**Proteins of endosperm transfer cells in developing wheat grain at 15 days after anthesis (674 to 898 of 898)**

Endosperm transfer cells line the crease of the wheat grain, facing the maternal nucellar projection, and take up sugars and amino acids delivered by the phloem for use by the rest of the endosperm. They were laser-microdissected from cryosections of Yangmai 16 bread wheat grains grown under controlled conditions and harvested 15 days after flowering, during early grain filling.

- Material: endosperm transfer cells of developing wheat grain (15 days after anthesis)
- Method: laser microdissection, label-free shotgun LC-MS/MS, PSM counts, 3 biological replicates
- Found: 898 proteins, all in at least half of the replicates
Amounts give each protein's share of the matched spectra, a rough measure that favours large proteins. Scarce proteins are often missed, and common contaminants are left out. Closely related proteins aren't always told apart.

{"id": "A0A1D5U6M2", "description": "Uncharacterized protein", "amount (ppm)": 430}
{"id": "A0A096UK78", "description": "Uncharacterized protein", "amount (ppm)": 430}
{"id": "A0A1D5TK48", "description": "Uncharacterized protein", "amount (ppm)": 430}
{"id": "A0A1D6A830", "description": "Uncharacterized protein", "amount (ppm)": 430}
{"id": "A0A1D6AQG9", "description": "Uncharacterized protein", "amount (ppm)": 430}
{"id": "A0A1D5XIK1", "description": "Uncharacterized protein", "amount (ppm)": 430}
{"id": "A0A1D6DGU9", "description": "Uncharacterized protein", "amount (ppm)": 430}
{"id": "W5AMP7", "description": "Uncharacterized protein", "amount (ppm)": 430}
{"id": "LOC123054036", "description": "STI1 domain-containing protein", "amount (ppm)": 430}
{"id": "A0A1D6S5I2", "description": "Uncharacterized protein", "amount (ppm)": 430}
{"id": "A0A1D5ZN88", "description": "Uncharacterized protein", "amount (ppm)": 430}
{"id": "A0A1D6CR96", "description": "Uncharacterized protein", "amount (ppm)": 430}
{"id": "A0A1D6AA13", "description": "Uncharacterized protein", "amount (ppm)": 430}
{"id": "A0A1D6CLB0", "description": "Uncharacterized protein", "amount (ppm)": 430}
{"id": "A0A1D5ZA67", "description": "Uncharacterized protein", "amount (ppm)": 430}
{"id": "A0A1D6A8D7", "description": "Uncharacterized protein", "amount (ppm)": 430}
{"id": "A0A1D6AGS8", "description": "Uncharacterized protein", "amount (ppm)": 430}
{"id": "A0A1D5W7B4", "description": "Uncharacterized protein", "amount (ppm)": 430}
{"id": "A0A1D5XHD5", "description": "Uncharacterized protein", "amount (ppm)": 430}
{"id": "A0A1D5V1J8", "description": "Uncharacterized protein", "amount (ppm)": 430}
{"id": "A0A1D5YEH2", "description": "Uncharacterized protein", "amount (ppm)": 430}
{"id": "A0A1D6AZ51", "description": "Uncharacterized protein", "amount (ppm)": 430}
{"id": "A0A1D6CGA0", "description": "Uncharacterized protein", "amount (ppm)": 430}
{"id": "A0A1D6BST6", "description": "Uncharacterized protein", "amount (ppm)": 430}
{"id": "A0A1D6BVL3", "description": "Uncharacterized protein", "amount (ppm)": 430}
{"id": "A0A1D5YGG2", "description": "Uncharacterized protein", "amount (ppm)": 430}
{"id": "A0A1D5UMA9", "description": "Uncharacterized protein", "amount (ppm)": 430}
{"id": "A0A1D5Z541", "description": "Uncharacterized protein", "amount (ppm)": 430}
{"id": "A0A1D5XKL4", "description": "Uncharacterized protein", "amount (ppm)": 430}
{"id": "W5EDW1", "description": "Uncharacterized protein", "amount (ppm)": 430}
{"id": "A0A1D5W4W8", "description": "Uncharacterized protein", "amount (ppm)": 430}
{"id": "A0A1D5V2Y6", "description": "Uncharacterized protein", "amount (ppm)": 430}
{"id": "A0A1D5WNG5", "description": "Fructose-bisphosphate aldolase", "amount (ppm)": 430}
{"id": "A0A1D5Y017", "description": "Uncharacterized protein", "amount (ppm)": 430}
{"id": "A0A1D5TR91", "description": "Uncharacterized protein", "amount (ppm)": 430}
{"id": "A0A1D5SJM2", "description": "Cellulose synthase", "amount (ppm)": 430}
{"id": "A0A1D6AXG8", "description": "Uncharacterized protein", "amount (ppm)": 430}
{"id": "A0A1D5YYC3", "description": "Uncharacterized protein", "amount (ppm)": 430}
{"id": "A0A1D5YF58", "description": "Lysine--tRNA ligase", "amount (ppm)": 430}
{"id": "W5B181", "description": "Uncharacterized protein", "amount (ppm)": 430}
{"id": "W5B8K7", "description": "Uncharacterized protein", "amount (ppm)": 430}
{"id": "A0A1D5X8T9", "description": "Uncharacterized protein", "amount (ppm)": 430}
{"id": "A0A1D6BE72", "description": "Uncharacterized protein", "amount (ppm)": 430}
{"id": "A0A1D5RZJ5", "description": "Uncharacterized protein", "amount (ppm)": 330}
{"id": "A0A1D5XVF8", "description": "Uncharacterized protein", "amount (ppm)": 330}
{"id": "A0A1D6SB15", "description": "Uncharacterized protein", "amount (ppm)": 330}
{"id": "A0A1D5SEK2", "description": "Uncharacterized protein", "amount (ppm)": 330}
{"id": "A0A1D5RS02", "description": "Uncharacterized protein", "amount (ppm)": 330}
{"id": "A0A1D5WTN1", "description": "Uncharacterized protein", "amount (ppm)": 330}
{"id": "W5HLQ5", "description": "Uncharacterized protein", "amount (ppm)": 330}
{"id": "A0A1D5W5S9", "description": "Uncharacterized protein", "amount (ppm)": 330}
{"id": "A0A1D6S1X0", "description": "Uncharacterized protein", "amount (ppm)": 330}
{"id": "W5C8M0", "description": "Uncharacterized protein", "amount (ppm)": 330}
{"id": "A0A1D5TRR7", "description": "Uncharacterized protein", "amount (ppm)": 330}
{"id": "LOC123096658", "description": "Protein transport protein Sec61 subunit beta", "amount (ppm)": 330}
{"id": "A0A1D6RWI3", "description": "Uncharacterized protein", "amount (ppm)": 320}
{"id": "A0A1D5TBX4", "description": "D-3-phosphoglycerate dehydrogenase", "amount (ppm)": 320}
{"id": "W5I3J3", "description": "Uncharacterized protein", "amount (ppm)": 320}
{"id": "A0A1D5ZHV2", "description": "Uncharacterized protein", "amount (ppm)": 320}
{"id": "A0A1D6BC44", "description": "Coatomer subunit beta'", "amount (ppm)": 320}
{"id": "A0A1D5ZHZ2", "description": "Uncharacterized protein", "amount (ppm)": 320}
{"id": "W5FDW1", "description": "Uncharacterized protein", "amount (ppm)": 320}
{"id": "W5ATC6", "description": "Aldose 1-epimerase", "amount (ppm)": 320}
{"id": "A0A1D6RLH8", "description": "Uncharacterized protein", "amount (ppm)": 320}
{"id": "A0A1D6BTB4", "description": "Uncharacterized protein", "amount (ppm)": 320}
{"id": "A0A1D5Y9C1", "description": "Uncharacterized protein", "amount (ppm)": 320}
{"id": "A0A1D6RLX0", "description": "Phospholipid scramblase", "amount (ppm)": 320}
{"id": "A0A1D5RPQ0", "description": "Uncharacterized protein", "amount (ppm)": 320}
{"id": "A0A1D6CUV7", "description": "Uncharacterized protein", "amount (ppm)": 320}
{"id": "A0A1D6DKE3", "description": "Uncharacterized protein", "amount (ppm)": 320}
{"id": "A0A1D5WVQ8", "description": "Uncharacterized protein", "amount (ppm)": 320}
{"id": "A0A1D5SU27", "description": "Uncharacterized protein", "amount (ppm)": 320}
{"id": "A0A1D6AW80", "description": "Protein arginine N-methyltransferase", "amount (ppm)": 320}
{"id": "A0A1D5VIX9", "description": "Uncharacterized protein", "amount (ppm)": 320}
{"id": "A0A1D6CRD5", "description": "Uncharacterized protein", "amount (ppm)": 320}
{"id": "A0A1D5TDX0", "description": "Uncharacterized protein", "amount (ppm)": 320}
{"id": "A0A1D6DKR9", "description": "Uncharacterized protein", "amount (ppm)": 320}
{"id": "A0A1D6DFJ2", "description": "Uncharacterized protein", "amount (ppm)": 320}
{"id": "A0A1D6B0P6", "description": "Uncharacterized protein", "amount (ppm)": 320}
{"id": "A0A1D6RN27", "description": "Uncharacterized protein", "amount (ppm)": 320}
{"id": "A0A1D5XVS7", "description": "Uncharacterized protein", "amount (ppm)": 320}
{"id": "A0A1D5RZX1", "description": "ATP synthase subunit gamma", "amount (ppm)": 320}
{"id": "A0A1D5RTA6", "description": "Uncharacterized protein", "amount (ppm)": 320}
{"id": "LOC123044590", "description": "V-type proton ATPase subunit H", "amount (ppm)": 320}
{"id": "P16159", "description": "Alpha-amylase/trypsin inhibitor CM16", "amount (ppm)": 320}
{"id": "A0A1D5UZ81", "description": "Uncharacterized protein", "amount (ppm)": 320}
{"id": "A0A1D5VT55", "description": "Uncharacterized protein", "amount (ppm)": 320}
{"id": "A0A1D5VZD9", "description": "Uncharacterized protein", "amount (ppm)": 320}
{"id": "A0A1D5Z9X7", "description": "Uncharacterized protein", "amount (ppm)": 320}
{"id": "A0A1D5SFG8", "description": "Phospholipase D", "amount (ppm)": 320}
{"id": "A0A1D6C0M7", "description": "Hexosyltransferase", "amount (ppm)": 320}
{"id": "A0A1D5VIQ7", "description": "Uncharacterized protein", "amount (ppm)": 320}
{"id": "A0A1D5WCS2", "description": "Pectinesterase", "amount (ppm)": 320}
{"id": "A0A1D5VHJ2", "description": "Uncharacterized protein", "amount (ppm)": 320}
{"id": "A0A1D6DKE2", "description": "Uncharacterized protein", "amount (ppm)": 320}
{"id": "A0A1D5ZLP4", "description": "Uncharacterized protein", "amount (ppm)": 320}
{"id": "A0A1D6AW49", "description": "Uncharacterized protein", "amount (ppm)": 320}
{"id": "A0A1D6CQF9", "description": "Uncharacterized protein", "amount (ppm)": 320}
{"id": "A0A1D5YYZ0", "description": "Uncharacterized protein", "amount (ppm)": 320}
{"id": "A0A1D5WVJ6", "description": "Uncharacterized protein", "amount (ppm)": 320}
{"id": "A0A1D6BML0", "description": "Uncharacterized protein", "amount (ppm)": 320}
{"id": "A0A1D5SDY6", "description": "Proline iminopeptidase", "amount (ppm)": 320}
{"id": "A0A1D5VSD0", "description": "Uncharacterized protein", "amount (ppm)": 320}
{"id": "A0A1D5TE01", "description": "Uncharacterized protein", "amount (ppm)": 320}
{"id": "W5A959", "description": "Uncharacterized protein", "amount (ppm)": 320}
{"id": "A0A1D6S585", "description": "Uncharacterized protein", "amount (ppm)": 320}
{"id": "A0A1D5XHB3", "description": "Uncharacterized protein", "amount (ppm)": 320}
{"id": "A0A1D5VF48", "description": "Uncharacterized protein", "amount (ppm)": 320}
{"id": "A0A1D5VLH0", "description": "Uncharacterized protein", "amount (ppm)": 320}
{"id": "A0A1D5SNJ5", "description": "Uncharacterized protein", "amount (ppm)": 320}
{"id": "A0A1D6D3P6", "description": "Uncharacterized protein", "amount (ppm)": 320}
{"id": "A0A1D6RU20", "description": "Nuclear pore complex protein NUP35", "amount (ppm)": 320}
{"id": "W5DW20", "description": "Uncharacterized protein", "amount (ppm)": 320}
{"id": "LOC123051581", "description": "Uncharacterized protein", "amount (ppm)": 320}
{"id": "A0A1D5YYB8", "description": "Uncharacterized protein", "amount (ppm)": 320}
{"id": "A0A1D6SAS4", "description": "Uncharacterized protein", "amount (ppm)": 320}
{"id": "A0A1D5T0R1", "description": "Uncharacterized protein", "amount (ppm)": 320}
{"id": "A0A1D5YX75", "description": "Uncharacterized protein", "amount (ppm)": 320}
{"id": "A0A1D5Z199", "description": "Uncharacterized protein", "amount (ppm)": 320}
{"id": "A0A1D6BS59", "description": "Uncharacterized protein", "amount (ppm)": 320}
{"id": "A0A1D5S133", "description": "Uncharacterized protein", "amount (ppm)": 320}
{"id": "A0A1D6A1B6", "description": "Uncharacterized protein", "amount (ppm)": 320}
{"id": "A0A1D5U1A3", "description": "Uncharacterized protein", "amount (ppm)": 320}
{"id": "W5DWT9", "description": "Uncharacterized protein", "amount (ppm)": 320}
{"id": "A0A1D6CA53", "description": "Uncharacterized protein", "amount (ppm)": 320}
{"id": "A0A1D5YVL0", "description": "Glutathione synthetase", "amount (ppm)": 320}
{"id": "TRAES_3BF024200050CFD_c1", "description": "Carboxypeptidase", "amount (ppm)": 320}
{"id": "A0A1D6BMW2", "description": "Uncharacterized protein", "amount (ppm)": 320}
{"id": "A0A1D5SY62", "description": "Uncharacterized protein", "amount (ppm)": 320}
{"id": "W5FP48", "description": "Uncharacterized protein", "amount (ppm)": 320}
{"id": "A0A1D6CRM7", "description": "Uncharacterized protein", "amount (ppm)": 320}
{"id": "A0A1D6RX24", "description": "Uncharacterized protein", "amount (ppm)": 320}
{"id": "A0A1D6AG49", "description": "Uncharacterized protein", "amount (ppm)": 320}
{"id": "A0A1D5SX19", "description": "Eukaryotic translation initiation factor 3 subunit D", "amount (ppm)": 320}
{"id": "A0A1D5VIF1", "description": "Uncharacterized protein", "amount (ppm)": 320}
{"id": "TRAES_3BF064800100CFD_c1", "description": "Histone H2A", "amount (ppm)": 320}
{"id": "A0A1D6D1H9", "description": "Starch synthase, chloroplastic/amyloplastic", "amount (ppm)": 320}
{"id": "A0A1D6S9K0", "description": "Uncharacterized protein", "amount (ppm)": 320}
{"id": "W5I5X1", "description": "Uncharacterized protein", "amount (ppm)": 320}
{"id": "A0A1D6RCW1", "description": "Uncharacterized protein", "amount (ppm)": 320}
{"id": "A0A1D6ANP9", "description": "Uncharacterized protein", "amount (ppm)": 320}
{"id": "A0A1D5TIV8", "description": "Malic enzyme", "amount (ppm)": 320}
{"id": "6-SFT", "description": "Sucrose:fructan 6-fructosyltransferase", "amount (ppm)": 320}
{"id": "A0A1D5TAC3", "description": "Uncharacterized protein", "amount (ppm)": 320}
{"id": "A0A1D6DLP5", "description": "Uncharacterized protein", "amount (ppm)": 320}
{"id": "A0A1D5TI83", "description": "Uncharacterized protein", "amount (ppm)": 320}
{"id": "W5DU51", "description": "Uncharacterized protein", "amount (ppm)": 320}
{"id": "A0A1D5ZYV1", "description": "Uncharacterized protein", "amount (ppm)": 320}
{"id": "A0A1D6CEN8", "description": "Uncharacterized protein", "amount (ppm)": 320}
{"id": "A0A1D6CT06", "description": "Uncharacterized protein", "amount (ppm)": 320}
{"id": "A0A1D6RWC9", "description": "Uncharacterized protein", "amount (ppm)": 320}
{"id": "A0A1D5Y580", "description": "Uncharacterized protein", "amount (ppm)": 320}
{"id": "A0A1D5UDE7", "description": "Uncharacterized protein", "amount (ppm)": 320}
{"id": "A0A1D5ZZT9", "description": "Uncharacterized protein", "amount (ppm)": 320}
{"id": "A0A1D5Y386", "description": "Uncharacterized protein", "amount (ppm)": 320}
{"id": "A0A1D5UH86", "description": "Uncharacterized protein", "amount (ppm)": 320}
{"id": "A0A1D5WSE2", "description": "Ubiquitinyl hydrolase 1", "amount (ppm)": 320}
{"id": "A0A1D5XE21", "description": "Phosphoserine aminotransferase", "amount (ppm)": 320}
{"id": "A0A1D5T0U5", "description": "DNA ligase", "amount (ppm)": 320}
{"id": "Gli-1", "description": "Gamma-gliadin", "amount (ppm)": 320}
{"id": "A0A1D6CCA5", "description": "Uncharacterized protein", "amount (ppm)": 320}
{"id": "A0A1D5XPY3", "description": "Uncharacterized protein", "amount (ppm)": 320}
{"id": "A0A1D5U0Q2", "description": "Uncharacterized protein", "amount (ppm)": 320}
{"id": "A0A1D5XYK5", "description": "1,2-dihydroxy-3-keto-5-methylthiopentene dioxygenase", "amount (ppm)": 320}
{"id": "A0A1D6S683", "description": "Uncharacterized protein", "amount (ppm)": 320}
{"id": "A0A1D6BW01", "description": "Starch synthase, chloroplastic/amyloplastic", "amount (ppm)": 320}
{"id": "A0A1D5ZRN9", "description": "Uncharacterized protein", "amount (ppm)": 320}
{"id": "A0A1D5UYD0", "description": "Uncharacterized protein", "amount (ppm)": 320}
{"id": "A0A1D5TDT0", "description": "Uncharacterized protein", "amount (ppm)": 320}
{"id": "W5FRK2", "description": "Uncharacterized protein", "amount (ppm)": 320}
{"id": "A0A1D5ZH27", "description": "Uncharacterized protein", "amount (ppm)": 320}
{"id": "A0A1D5UH41", "description": "Uncharacterized protein", "amount (ppm)": 320}
{"id": "A0A1D6CIZ7", "description": "3-oxoacyl-[acyl-carrier-protein] synthase", "amount (ppm)": 320}
{"id": "A0A1D5TVP4", "description": "Uncharacterized protein", "amount (ppm)": 320}
{"id": "A0A1D5RVP0", "description": "Uncharacterized protein", "amount (ppm)": 320}
{"id": "A0A1D6AUH4", "description": "Uncharacterized protein", "amount (ppm)": 320}
{"id": "A0A1D5W130", "description": "Beta-adaptin-like protein", "amount (ppm)": 320}
{"id": "A0A1D6DCB4", "description": "Uncharacterized protein", "amount (ppm)": 320}
{"id": "A0A1D6BP15", "description": "Uncharacterized protein", "amount (ppm)": 320}
{"id": "A0A1D5US99", "description": "Uncharacterized protein", "amount (ppm)": 320}
{"id": "A0A1D6BNR2", "description": "Uncharacterized protein", "amount (ppm)": 320}
{"id": "A0A1D5ZKG3", "description": "Uncharacterized protein", "amount (ppm)": 320}
{"id": "A0A1D5UUY5", "description": "Uncharacterized protein", "amount (ppm)": 320}
{"id": "A0A1D5RU19", "description": "Guanosine nucleotide diphosphate dissociation inhibitor", "amount (ppm)": 320}
{"id": "W5FR58", "description": "Uncharacterized protein", "amount (ppm)": 320}
{"id": "TRAES_3BF069400020CFD_c1", "description": "Uncharacterized protein", "amount (ppm)": 320}
{"id": "A0A1D5SQV0", "description": "Uncharacterized protein", "amount (ppm)": 320}
{"id": "A0A1D5RXW0", "description": "Uncharacterized protein", "amount (ppm)": 320}
{"id": "A0A1D5VGJ8", "description": "Uncharacterized protein", "amount (ppm)": 320}
{"id": "A0A1D5WLE7", "description": "Uncharacterized protein", "amount (ppm)": 320}
{"id": "A0A1D5WCD2", "description": "Uncharacterized protein", "amount (ppm)": 320}
{"id": "A0A1D5VCB9", "description": "Uncharacterized protein", "amount (ppm)": 320}
{"id": "A0A1D6C1Y5", "description": "Uncharacterized protein", "amount (ppm)": 320}
{"id": "CBP2", "description": "Serine carboxypeptidase 2", "amount (ppm)": 320}
{"id": "A0A1D5U3H6", "description": "Uncharacterized protein", "amount (ppm)": 320}
{"id": "A0A1D5VKD4", "description": "Uncharacterized protein", "amount (ppm)": 320}
{"id": "A0A1D5XPX3", "description": "Uncharacterized protein", "amount (ppm)": 320}
{"id": "A0A1D5SR78", "description": "Uncharacterized protein", "amount (ppm)": 320}
{"id": "A0A1D5SJZ4", "description": "Uncharacterized protein", "amount (ppm)": 320}
{"id": "W5DZA0", "description": "Uncharacterized protein", "amount (ppm)": 320}
{"id": "A0A1D5X8S0", "description": "Uncharacterized protein", "amount (ppm)": 320}
{"id": "A0A1D6CVD4", "description": "Glycosyltransferases", "amount (ppm)": 320}
{"id": "A0A1D5URI6", "description": "Uncharacterized protein", "amount (ppm)": 320}
{"id": "A0A1D6BVN0", "description": "Uncharacterized protein", "amount (ppm)": 320}
{"id": "A0A1D6S8M3", "description": "Uncharacterized protein", "amount (ppm)": 320}
{"id": "A0A1D5UC53", "description": "Uncharacterized protein", "amount (ppm)": 320}
{"id": "A0A1D6DB64", "description": "Uncharacterized protein", "amount (ppm)": 320}
{"id": "W4ZMV8", "description": "Uncharacterized protein", "amount (ppm)": 320}
{"id": "A0A1D5SNU7", "description": "Uncharacterized protein", "amount (ppm)": 320}
{"id": "LOC123090846", "description": "14-3-3 domain-containing protein", "amount (ppm)": 320}
{"id": "A0A1D6B9N7", "description": "Uncharacterized protein", "amount (ppm)": 320}
{"id": "A0A1D5Z5T7", "description": "Uncharacterized protein", "amount (ppm)": 320}
{"id": "A0A1D6AHV5", "description": "Terpene cyclase/mutase family member", "amount (ppm)": 320}
{"id": "A0A1D5T9G9", "description": "Uncharacterized protein", "amount (ppm)": 320}
{"id": "A0A1D6CII9", "description": "Uncharacterized protein", "amount (ppm)": 320}
{"id": "A0A1D6BVA5", "description": "Uncharacterized protein", "amount (ppm)": 320}
{"id": "A0A1D5XZ28", "description": "Uncharacterized protein", "amount (ppm)": 320}
{"id": "A0A1D6BFQ2", "description": "Uncharacterized protein", "amount (ppm)": 320}
{"id": "A0A1D5RZT1", "description": "Trehalase", "amount (ppm)": 320}
{"id": "A0A1D6CV19", "description": "Uncharacterized protein", "amount (ppm)": 320}
{"id": "A0A1D5XQV1", "description": "Fructose-bisphosphate aldolase", "amount (ppm)": 320}
{"id": "A0A1D5RY97", "description": "Uncharacterized protein", "amount (ppm)": 320}
{"id": "A0A1D5VLA5", "description": "Uncharacterized protein", "amount (ppm)": 320}
{"id": "A0A1D5YWN8", "description": "Uncharacterized protein", "amount (ppm)": 320}
{"id": "A0A1D5XZK2", "description": "Uncharacterized protein", "amount (ppm)": 320}